== dyci-1 (WD_REPEATS_REGION domain-containing protein), Caenorhabditis elegans ==

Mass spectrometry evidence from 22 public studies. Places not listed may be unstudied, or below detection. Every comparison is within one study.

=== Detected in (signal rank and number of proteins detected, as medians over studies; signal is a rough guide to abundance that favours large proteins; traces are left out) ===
- young adult  no. 1000 of 4900 (3 studies, 580 to 1100)
- whole animal  no. 1500 of 4700 (4 studies, 1300 to 1700)
- whole organism  no. 1500 of 4500 (5 studies, 1200 to 2100)
- embryo  no. 970 of 1900 (1 study)
- whole body  no. 1700 of 5100 (5 studies, 840 to 2100)
- dauer larva  no. 1500 of 3100 (1 study)
- intestine  no. 1400 of 2100 (1 study)
- gonad  no. 1600 of 2500 (1 study)
- larva  no. 1800 of 3300 (1 study)

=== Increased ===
- single whole adult Caenorhabditis elegans worms; adult day 10 vs adult day 1: 1.6x (n=10)
- insoluble fraction of lysate from non-synchronized hsp-17 deletion Caenorhabditis elegans heated at 37 °C; added Sip1 vs no added chaperone: 1.6x (n=4)

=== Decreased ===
- soluble fraction of lysate from non-synchronized hsp-17 deletion Caenorhabditis elegans heated at 37 °C; added Sip1 vs no added chaperone: 1.7x (n=4)

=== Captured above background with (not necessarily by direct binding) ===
- immunoprecipitates from wild-type Caenorhabditis elegans at day 5 of adulthood; anti-Lys48-linked polyubiquitin IP vs anti-FLAG control IP: quantified only in K48 polyUb IP (n=3)
- antiserum co-immunoprecipitations from lysate of mixed-stage Caenorhabditis elegans worms; Sip1 pull-down vs pre-immune serum control, at 20 °C: 5.6x (n=3)
- antiserum co-immunoprecipitations from lysate of mixed-stage Caenorhabditis elegans worms; Hsp16.2 pull-down vs pre-immune serum control, at 20 °C: 3.5x (n=3)
- antiserum co-immunoprecipitations from lysate of mixed-stage Caenorhabditis elegans worms; Sip1 pull-down vs pre-immune serum control, at 37 °C: quantified only in Sip1 37 °C (n=3)
- antiserum co-immunoprecipitations from lysate of mixed-stage Caenorhabditis elegans worms; Hsp16.2 pull-down vs pre-immune serum control, at 37 °C: quantified only in Hsp16.2 37 °C (n=3)